== Heat shock transcription factor 1 (HSF1), Chlorocebus sabaeus ==

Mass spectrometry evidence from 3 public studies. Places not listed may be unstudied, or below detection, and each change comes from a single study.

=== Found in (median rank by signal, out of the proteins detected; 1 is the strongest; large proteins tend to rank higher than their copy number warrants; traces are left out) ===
- Vero E6 cells (Chlorocebus sabaeus with Severe acute respiratory syndrome coronavirus 2)	no. 2600 of 6100 (1 study)
- Vero E6 cells	no. 2400 of 5100 (2 studies, 2400 to 2500)
- COS-7 cells	no. 4400 of 7900 (1 study)